== U8 snoRNA-decapping enzyme (NUDT16), Homo sapiens [Q96DE0] (entries 1 to 254 of 509) ==

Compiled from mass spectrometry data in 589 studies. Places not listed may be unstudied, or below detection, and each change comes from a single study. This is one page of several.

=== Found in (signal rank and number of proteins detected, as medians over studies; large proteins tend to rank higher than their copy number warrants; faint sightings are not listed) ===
* jejunal enteroids: no. 670 of 6700 (1 study)
* CA1 region of hippocampus: no. 610 of 5300 (1 study)
* jejunal mucosa: no. 680 of 6400 (1 study)
* vertebra bone marrow: no. 700 of 5400 (1 study)
* hepatic progenitor cells: no. 580 of 3400 (1 study)
* entorhinal cortex: no. 720 of 4800 (1 study)
* pelvis bone marrow: no. 910 of 5500 (1 study)
* jejunal enterocytes: no. 980 of 6200 (1 study)
* SNU-423 cells: no. 1100 of 6600 (1 study)
* medulloblastoma tumor: no. 1400 of 8300 (1 study)
* hepatocyte-like cells: no. 930 of 3300 (1 study)
* Hep3B2.1-7 cells: no. 1400 of 6600 (1 study)
* mobilized peripheral blood CD34+ cells: no. 1600 of 8300 (1 study)
* leukemic stem/progenitor cells: no. 1600 of 7800 (1 study)
* myotubes: no. 1300 of 4800 (1 study)
* cultured adipocytes: no. 1500 of 6000 (1 study)
* nasal mucosa: no. 1200 of 4000 (1 study)
* hESC-derived organoids: no. 1700 of 7200 (1 study)
* skull bone marrow: no. 1300 of 4300 (1 study)
* cerebral organoids: no. 1700 of 6500 (6 studies, 1500 to 3500)
* iPSC-derived cardiomyocytes: no. 1700 of 6500 (3 studies, 1600 to 3600)
* primary hepatocytes: no. 1500 of 5400 (2 studies, 1500 to 1600)
* interventricular septum: no. 1500 of 5400 (1 study)
* pancreas: no. 1700 of 6200 (3 studies, 1500 to 2400)
* iPSC-derived microglia: no. 1700 of 6500 (3 studies, 1500 to 3900)
* OV81.2 cells: no. 1800 of 7200 (1 study)
* kidney: no. 1400 of 4200 (4 studies, 930 to 1900)
* colorectal tumor: no. 2000 of 8000 (2 studies, 1200 to 2800)
* heart: no. 1500 of 4300 (2 studies, 1400 to 1500)
* intestinal epithelial cell monolayers: no. 1600 of 5500 (1 study)
* peripheral blood leukemia cells: no. 1700 of 5600 (1 study)
* left ventricle myocardium: no. 1200 of 2700 (2 studies, 1000 to 1300)
* Purkinje cells: no. 1300 of 3400 (1 study)
* intestine: no. 1200 of 2600 (1 study)
* mammary xenograft tumor (Homo sapiens with Mus musculus): no. 2100 of 8100 (1 study)
* articular chondrocytes: no. 1900 of 7200 (1 study)
* colon goblet cells: no. 1900 of 6800 (1 study)
* mural thrombus: no. 960 of 1700 (1 study)
* myocardium: no. 1200 of 2800 (1 study)
* pancreatic islets: no. 2000 of 6900 (1 study)
* medulloblastoma: no. 2100 of 7700 (2 studies, 1400 to 2800)
* H1944 cells: no. 1200 of 2700 (1 study)
* SNU-387 cells: no. 2000 of 6300 (2 studies, 1600 to 2400)
* kidney endothelial cells: no. 2300 of 8500 (1 study)
* trigeminal ganglion: no. 1200 of 2300 (1 study)
* skeletal muscle fibers: no. 1400 of 3200 (1 study)
* AML cells: no. 1900 of 5700 (2 studies, 1000 to 2800)
* stem cell-derived islets: no. 1700 of 4700 (1 study)
* iPSC-derived macrophages: no. 2200 of 7200 (2 studies, 1700 to 2700)
* perirhinal cortex: no. 1800 of 4900 (1 study)
* LNCaP cells: no. 2000 of 6300 (5 studies, 1900 to 2800)
* ventricular zone: no. 1300 of 2600 (1 study)
* SUM159PT cells: no. 2000 of 6000 (2 studies, 1500 to 2500)
* prostate cancer cells: no. 2500 of 9600 (1 study)
* type 2 skeletal muscle fibers: no. 1100 of 1900 (1 study)
* MOLM-13 cells: no. 2100 of 6600 (2 studies, 1400 to 2900)
* cholangiocytes: no. 2300 of 7500 (1 study)
* iPSC-derived midbrain dopaminergic neurons: no. 2200 of 6800 (2 studies, 1100 to 3200)
* MelJuSo cells: no. 2200 of 6700 (1 study)
* pelvis: no. 1900 of 5400 (1 study)
* neutrophils: no. 1700 of 3900 (2 studies, 1600 to 1700)
* rectal cancer: no. 1700 of 4000 (1 study)
* BT-474 cells: no. 2000 of 5800 (4 studies, 1400 to 3900)
* hepatocytes: no. 1800 of 4300 (6 studies, 1100 to 2900)
* meninges: no. 1500 of 3100 (1 study)
* substantia nigra: no. 1900 of 5000 (2 studies, 1100 to 2700)
* Huh1 cells: no. 2100 of 5900 (2 studies, 1900 to 2200)
* head and neck squamous cell carcinoma tumor: no. 2600 of 9200 (1 study)
* DLD-1 cells: no. 2600 of 8900 (3 studies, 2300 to 3500)
* double-positive cells: no. 2100 of 5800 (1 study)
* cardiac organoids: no. 2200 of 6600 (1 study)
* brain microvascular endothelial cells: no. 1900 of 4900 (5 studies, 1800 to 2500)
* MDA-MB-415 cells: no. 1800 of 4000 (1 study)
* lung endothelial cells: no. 2600 of 8500 (1 study)
* PEO1 cells: no. 2200 of 6300 (1 study)
* cultured cancer cells: no. 2600 of 8300 (1 study)
* brain organoids (Homo sapiens with Oropouche virus): no. 2000 of 5200 (1 study)
* liver endothelial cells: no. 2600 of 8400 (1 study)
* type 1 skeletal muscle fibers: no. 1200 of 1900 (1 study)
* SW1463 cells: no. 2600 of 8600 (1 study)
* vertebra: no. 2100 of 5700 (1 study)
* NIH:OVCAR-3 cells: no. 2000 of 4900 (1 study)
* brain endothelial cells: no. 2600 of 8500 (1 study)
* liver sinusoidal endothelial cells: no. 2400 of 6800 (1 study)
* blood outgrowth endothelial cells: no. 2600 of 8300 (1 study)
* exocrine pancreas parenchyma: no. 2200 of 5900 (1 study)
* macrophages: no. 1800 of 3600 (2 studies, 1500 to 2000)
* heart left ventricle: no. 2200 of 5500 (3 studies, 1900 to 2200)
* iPS cells: no. 2400 of 6600 (2 studies, 2100 to 2600)
* Hs 578T cells: no. 2200 of 5500 (1 study)
* adipocytes: no. 1800 of 3700 (2 studies, 1600 to 2000)
* right ventricle myocardium: no. 1500 of 2600 (1 study)
* A2780 cells: no. 2500 of 7300 (3 studies, 2000 to 4100)
* VCaP cells: no. 2400 of 6300 (2 studies, 2300 to 2400)
* pancreatic duct-like organoids: no. 2100 of 5000 (2 studies, 1800 to 2400)
* neural progenitor cells: no. 2400 of 6500 (2 studies, 1700 to 3100)
* iPSC-derived neurons: no. 2600 of 7500 (4 studies, 2300 to 2700)
* SCaBER cells: no. 2200 of 5400 (1 study)
* monocyte-derived macrophages: no. 2300 of 5700 (4 studies, 2100 to 2600)
* colon organoids: no. 2600 of 7500 (1 study)
* aortic endothelial cells: no. 2800 of 8600 (1 study)
* 22Rv1 cells: no. 2300 of 6000 (5 studies, 1900 to 5100)
* neurons: no. 2300 of 5800 (1 study)
* prostate tumor orthograft (Homo sapiens with Mus musculus): no. 1600 of 2700 (1 study)
* T47D cells: no. 2300 of 5900 (3 studies, 1500 to 3600)
* cardiac endothelial cells: no. 2800 of 8400 (1 study)
* T cells: no. 2000 of 4200 (2 studies, 1700 to 2200)
* white matter: no. 1800 of 3600 (3 studies, 1700 to 2900)
* HepaRG cells: no. 1500 of 2300 (2 studies, 1400 to 1500)
* teratoma: no. 1800 of 3400 (1 study)
* kidney cortex: no. 2400 of 6200 (1 study)
* H441 cells: no. 2700 of 7700 (2 studies, 2400 to 3100)
* skull: no. 2000 of 4200 (2 studies, 1600 to 2400)
* skeletal muscle: no. 1700 of 3200 (5 studies, 1600 to 2100)
* liver: no. 2200 of 4900 (15 studies, middle half 1700 to 2500)
* uterine fluid: no. 1500 of 2400 (1 study)
* COR-L24 cells: no. 2900 of 8500 (1 study)
* neural stem cell spheroids: no. 1600 of 2600 (1 study)
* KM12SM cells: no. 2600 of 6700 (1 study)
* pancreatic cancer cell lines: no. 1900 of 3500 (1 study)
* lung: no. 3000 of 8800 (3 studies, 2600 to 4000)
* pancreatic stroma: no. 2300 of 5300 (1 study)
* LNCaP AI cells: no. 2600 of 6700 (1 study)
* breast: no. 2700 of 7300 (1 study)
* RERF-LC-KJ cells: no. 1800 of 3300 (1 study)
* left ventricle: no. 2200 of 4700 (4 studies, 1300 to 3100)
* peripheral blood mononuclear cells: no. 2500 of 6100 (4 studies, 1900 to 3500)
* thoracic aorta: no. 2600 of 6800 (1 study)
* OVCAR-3 cells: no. 3000 of 8700 (2 studies, 2200 to 3800)
* endothelial colony forming cells: no. 3000 of 8300 (1 study)
* RPMI-8226 cells: no. 2600 of 6200 (2 studies, 2300 to 2800)
* SK-MEL-239 cells: no. 2200 of 4700 (1 study)
* H460 cells: no. 2600 of 6500 (1 study)
* cancer cell lines: no. 2700 of 6900 (2 studies, 2700 to 2800)
* blood neutrophils: no. 2100 of 4100 (5 studies, 1800 to 2300)
* medulla oblongata: no. 1800 of 2900 (1 study)
* brain: no. 2300 of 5100 (3 studies, 1700 to 2900)
* HEK293T cells: no. 2600 of 6300 (23 studies, middle half 2200 to 2900)
* glioblastoma cells: no. 2800 of 7200 (3 studies, 1300 to 4100)
* cerebral cortex: no. 2500 of 5500 (2 studies, 1500 to 3400)
* SaOS-2 cells: no. 2400 of 5400 (2 studies, 2300 to 2600)
* iPSC-derived endothelial cells: no. 2700 of 6700 (1 study)
* HUVEC: no. 2900 of 7500 (4 studies, 2300 to 4000)
* kidney tubules: no. 2300 of 5000 (1 study)
* soleus muscle: no. 2000 of 3600 (1 study)
* 1321N1 cells: no. 3500 of 11000 (1 study)
* MM.1S cells: no. 2800 of 6900 (4 studies, 2700 to 4400)
* exocrine pancreas: no. 2800 of 6700 (1 study)
* Calu-3 cells: no. 2900 of 7400 (2 studies, 1800 to 4100)
* Calu-3 cells (Homo sapiens with Severe acute respiratory syndrome coronavirus 2): no. 2900 of 7400 (4 studies, 1800 to 3600)
* iPSC-derived astrocytes (Homo sapiens with JC polyomavirus): no. 3000 of 7600 (1 study)
* OPM-2 cells: no. 3100 of 8100 (1 study)
* KM12C cells: no. 2800 of 6800 (1 study)
* melanoma: no. 2900 of 7300 (3 studies, 1800 to 4400)
* HT-29 cells: no. 3300 of 9100 (3 studies, 2800 to 4200)
* choroid plexus organoids: no. 2700 of 6300 (1 study)
* brown adipocytes: no. 1900 of 3100 (1 study)
* BE(2)-C cells: no. 3000 of 7400 (1 study)
* H1792 cells: no. 1900 of 2900 (1 study)
* iPSC-derived myoblasts: no. 2600 of 5700 (1 study)
* brainstem: no. 2200 of 4000 (1 study)
* telencephalic organoids: no. 2700 of 5900 (1 study)
* EBC-1 cells: no. 3000 of 7100 (1 study)
* enteroids: no. 2800 of 6300 (1 study)
* hippocampus: no. 2500 of 4800 (3 studies, 910 to 2600)
* paraganglioma: no. 2100 of 3500 (1 study)
* liver spheroids: no. 2700 of 5900 (1 study)
* adrenal gland: no. 3000 of 6900 (2 studies, 2500 to 3400)
* Patu-T cells: no. 1900 of 2800 (1 study)
* platelets: no. 2100 of 3600 (2 studies, 2000 to 2200)
* skin: no. 2500 of 5000 (4 studies, 360 to 3300)
* synovial fibroblasts: no. 2800 of 6000 (1 study)
* liver metastasis: no. 3000 of 7000 (1 study)
* craniopharyngioma: no. 2600 of 5300 (1 study)
* ChiPS4 cells: no. 2200 of 3900 (1 study)
* SK-MEL-28 cells: no. 3800 of 11000 (1 study)
* QBI-293 cells: no. 3000 of 7000 (1 study)
* patient-derived glioblastoma cells: no. 2300 of 4100 (1 study)
* intermediate monocytes: no. 2300 of 4100 (1 study)
* pericytes: no. 2900 of 6500 (1 study)
* MDA-MB-468 cells: no. 3100 of 7400 (2 studies, 2300 to 4000)
* intestinal organoid monolayers (Homo sapiens with microbial community): no. 2900 of 6300 (1 study)
* SH-SY5Y cells: no. 3400 of 8400 (9 studies, middle half 2700 to 4600)
* stratum corneum: no. 2200 of 3500 (1 study)
* myoblasts: no. 2100 of 3400 (1 study)
* frontal cortex: no. 2300 of 3900 (4 studies, 1400 to 2800)
* cortical organoids: no. 2600 of 4900 (2 studies, 2400 to 2700)
* frontal lobe: no. 2000 of 3000 (1 study)
* induced pluripotent stem cells: no. 3300 of 7800 (13 studies, middle half 2800 to 3700)
* LM2 cells: no. 3200 of 7400 (1 study)
* U251 cells: no. 3000 of 6600 (2 studies, 2500 to 3500)
* temporal lobe: no. 2300 of 3800 (1 study)
* ABC-1 cells: no. 2100 of 3300 (1 study)
* cerebellum: no. 2000 of 2900 (1 study)
* kidney tubulointerstitium: no. 3100 of 6800 (1 study)
* H4 cells: no. 2700 of 5100 (1 study)
* olfactory bulb: no. 2100 of 3000 (2 studies, 1800 to 2300)
* 1BR3-hTERT cells: no. 3200 of 7400 (1 study)
* HFF-1 cells: no. 2700 of 5400 (3 studies, 1700 to 3400)
* pancreatic neuroendocrine neoplasm: no. 3100 of 7000 (1 study)
* iPSC-derived neuronal cells: no. 3300 of 7600 (1 study)
* sensorimotor cortex: no. 2100 of 3200 (1 study)
* MRC-5 cells (Homo sapiens with Simian adenovirus Y25 with Severe acute respiratory syndrome coronavirus 2): no. 2900 of 5900 (1 study)
* iPSC-derived astrocytes: no. 3100 of 6800 (2 studies, 2200 to 4000)
* high-grade glioma: no. 2600 of 4600 (1 study)
* middle temporal gyrus: no. 2200 of 3200 (1 study)
* BT-549 cells: no. 2900 of 5900 (2 studies, 1800 to 4000)
* MRC-5 cells: no. 2900 of 5900 (1 study)
* pericytes (Homo sapiens with Severe acute respiratory syndrome coronavirus 2): no. 3100 of 6500 (1 study)
* pericytes (Homo sapiens with Human immunodeficiency virus 1 with Severe acute respiratory syndrome coronavirus 2): no. 3100 of 6500 (1 study)
* IGROV1 cells: no. 2700 of 5200 (1 study)
* iPSC-derived retinal pigment epithelium: no. 3300 of 7600 (1 study)
* A549-ACE2 cells: no. 2700 of 5100 (1 study)
* bone marrow mesenchymal stromal cells: no. 2900 of 5800 (1 study)
* colorectal adenoma: no. 2800 of 5200 (2 studies, 2200 to 3300)
* myoblasts (Homo sapiens with Zika virus): no. 2200 of 3300 (1 study)
* Caco-2 cells: no. 3000 of 6000 (4 studies, 2500 to 4000)
* Caco-2 cells (Homo sapiens with Severe acute respiratory syndrome coronavirus 2): no. 2700 of 5100 (4 studies, 2500 to 3400)
* OVSAHO cells: no. 2700 of 5000 (1 study)
* BT40 cells: no. 2600 of 4600 (1 study)
* OE19 cells: no. 2200 of 3200 (1 study)
* breast tumor: no. 2600 of 4700 (4 studies, 1700 to 3200)
* MAST109 cells: no. 3600 of 8700 (1 study)
* HT-1080 cells: no. 3500 of 8200 (3 studies, 2000 to 4400)
* induced neurons: no. 3400 of 7600 (3 studies, 2200 to 4200)
* monocytes: no. 2400 of 3900 (1 study)
* NT2-D1 cells: no. 2700 of 4800 (1 study)
* anterior lens capsule: no. 2900 of 5500 (1 study)
* MIA PaCa-2 cells: no. 3000 of 6100 (7 studies, 2700 to 4000)
* KMS-34 cells: no. 2700 of 4700 (1 study)
* HCT-15 cells: no. 2900 of 5400 (1 study)
* THP-1 cells: no. 2800 of 5200 (6 studies, 2400 to 3800)
* HEK293T cells (Homo sapiens with Severe acute respiratory syndrome coronavirus 2): no. 2800 of 5200 (1 study)
* sperm: no. 3200 of 6800 (2 studies, 2400 to 4100)
* A431 cells: no. 3100 of 6200 (4 studies, 1700 to 4600)
* Jurkat cells: no. 3700 of 8800 (2 studies, 2400 to 5000)
* cancer-associated fibroblasts: no. 3200 of 6700 (2 studies, 3000 to 3500)
* transplanted colon organoids: no. 2700 of 4700 (1 study)
* A549-ACE2 cells (Homo sapiens with Severe acute respiratory syndrome coronavirus 2): no. 2800 of 5200 (1 study)
* JHOC-5 cells: no. 3300 of 6900 (2 studies, 3100 to 3400)
* subcutaneous adipose tissue: no. 2800 of 4800 (2 studies, 2100 to 3400)
* colorectal cancer organoids: no. 3200 of 6300 (2 studies, 2800 to 3600)
* T-REx-293 cells: no. 3800 of 8900 (1 study)
* KURAMOCHI cells: no. 2900 of 5100 (1 study)
* OECM-1 cells: no. 3300 of 6700 (1 study)
* iPSC-derived podocytes: no. 2400 of 3400 (1 study)
* MCF7 cells: no. 3400 of 6900 (11 studies, middle half 2800 to 4200)
* THP-1 macrophages: no. 3000 of 5500 (3 studies, 2200 to 3600)
* dermal fibroblasts: no. 3100 of 5800 (5 studies, 2100 to 3500)
* bone marrow mesenchymal stem cells: no. 3000 of 5500 (2 studies, 2700 to 3400)
* U2OS cells: no. 3500 of 7200 (6 studies, 3200 to 4200)
* CD4+ CAR-T cells: no. 2900 of 5100 (1 study)
* HaCaT cells: no. 3900 of 9000 (2 studies, 2700 to 5100)
* umbilical vein endothelial cells: no. 3100 of 5900 (3 studies, 2500 to 3400)